G3bp2, Ras GTPase-activating protein-binding protein 2 in Rattus norvegicus

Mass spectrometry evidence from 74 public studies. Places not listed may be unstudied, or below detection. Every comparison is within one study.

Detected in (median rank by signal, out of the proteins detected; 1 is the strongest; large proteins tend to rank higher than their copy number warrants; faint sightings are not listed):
• cortical neurons | rank 420 of 3300 (2 studies, 370 to 460)
• visual cortex | rank 350 of 1900 (1 study)
• heart primordium | rank 780 of 7200 (1 study)
• bone marrow mesenchymal stromal cells | rank 800 of 7300 (1 study)
• INS-1 cells | rank 740 of 5000 (1 study)
• primitive heart tube | rank 1000 of 7100 (1 study)
• spinal cord | rank 1000 of 6700 (2 studies, 520 to 1500)
• spinal dorsal horn | rank 510 of 1700 (1 study)
• medial amygdala | rank 980 of 4500 (1 study)
• frontal cortex | rank 1200 of 5800 (2 studies, 380 to 2100)
• INS-1E cells | rank 1600 of 10000 (1 study)
• hippocampus | rank 1100 of 4200 (10 studies, middle half 970 to 1200)
• R28 cells | rank 1100 of 4200 (1 study)
• oligodendrocyte precursor cells | rank 1000 of 3400 (1 study)
• astrocytes | rank 1100 of 3700 (1 study)
• left ventricle | rank 1300 of 5400 (1 study)
• ovary | rank 920 of 2400 (1 study)
• right ventricle | rank 1400 of 5300 (1 study)
• neocortex | rank 1100 of 3300 (1 study)
• cultured neuronal cells | rank 1500 of 6300 (1 study)
• kidney tubules | rank 1500 of 5900 (1 study)
• cerebral cortex | rank 1300 of 3900 (1 study)
• RCS cells | rank 1200 of 3400 (1 study)
• cardiomyocytes | rank 1300 of 4000 (3 studies, 560 to 1800)
• thymus | rank 1300 of 3800 (1 study)
• right atrium | rank 1600 of 5700 (1 study)
• kidney | rank 1500 of 5100 (3 studies, 760 to 1900)
• NR8383 cells | rank 1700 of 6000 (1 study)
• cardiomyocyte-neuron co-culture | rank 1100 of 2500 (1 study)
• left atrium | rank 1700 of 5600 (1 study)
• neurointermediate lobe of pituitary | rank 1900 of 7400 (2 studies, 1800 to 2100)
• cardiac fibroblasts | rank 1200 of 2800 (1 study)
• glomerulus | rank 1800 of 6200 (1 study)
• cerebellum molecular layer | rank 1700 of 5100 (1 study)
• brain | rank 1400 of 3300 (5 studies, 960 to 1700)
• liver | rank 1500 of 3500 (7 studies, 600 to 2100)
• cerebellar white matter | rank 1800 of 4900 (1 study)
• nucleus accumbens | rank 2100 of 5900 (2 studies, 2000 to 2100)
• PC12 cells | rank 1700 of 3700 (2 studies, 1500 to 1900)
• testis | rank 1800 of 4400 (2 studies, 1700 to 1900)
• heart | rank 1900 of 4400 (5 studies, 1100 to 2800)
• trigeminal ganglion | rank 2000 of 4800 (1 study)
• lung | rank 2700 of 7600 (2 studies)
• atrial cardiomyocytes | rank 2100 of 4400 (1 study)
• prostate | rank 2000 of 3900 (1 study)
• submandibular gland | rank 2200 of 4700 (1 study)
• primary hepatocytes | rank 1500 of 2200 (1 study)
• spermatids | rank 2200 of 4200 (1 study)
• heart left ventricle | rank 2000 of 3300 (2 studies, 1900 to 2100)
• skeletal muscle | rank 2100 of 3400 (1 study)
• spermatocytes | rank 2600 of 4300 (1 study)
• medial prefrontal cortex | rank 2600 of 4500 (1 study)
• Sertoli cells | rank 2700 of 4400 (1 study)

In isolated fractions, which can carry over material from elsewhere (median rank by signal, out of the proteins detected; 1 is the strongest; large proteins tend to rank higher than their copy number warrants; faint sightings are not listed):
• L6 myoblasts, membranes | rank 430 of 6200 (1 study)
• INS-1E cells, membranes | rank 1000 of 9300 (1 study)
• INS-1E cells, nucleus | rank 1100 of 9300 (1 study)
• liver, microsomes | rank 910 of 5400 (1 study)
• hippocampus, synaptosomes | rank 630 of 2100 (1 study)
• cultured neuronal cells, culture medium | rank 810 of 2900 (1 study)

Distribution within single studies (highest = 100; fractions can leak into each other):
• fractions of INS-1E cells: nucleus 100, membranes 74, whole 44, cytoplasm 26

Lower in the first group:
• membrane-enriched fraction of rat L6 myoblast cell line differentiated into myotubes | 3 days of differentiation vs undifferentiated myoblasts | 1.4-fold (n=3)
• membrane-enriched fraction of rat L6 myoblast cell line differentiated into myotubes | 7-day myotubes vs undifferentiated myoblasts | 1.4-fold (n=3)
• rat RCS chondrosarcoma cells | Torin1 vs untreated, Fam134a/b/c triple knockout | 1.6-fold (n=4)

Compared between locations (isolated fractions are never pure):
• Rattus norvegicus | cardiac fibroblasts vs cardiomyocytes | 2-fold higher (n=3)
• femoral bone tissue of rats | defect callus with scaffold vs contralateral bone, diabetic rats, 21 days | 1.4-fold higher (n=4)
• Rattus norvegicus INS-1E cells | cytoplasm vs total lysate | 2.5-fold lower (n=3)
• Rattus norvegicus INS-1E cells | nucleus vs total lysate | 2.2-fold higher (n=3)
• heart tissue of rats | left atrium vs left ventricle | 1.7-fold lower (n=3)
• Rattus norvegicus | lung vs kidney | 2.1-fold lower (n=4)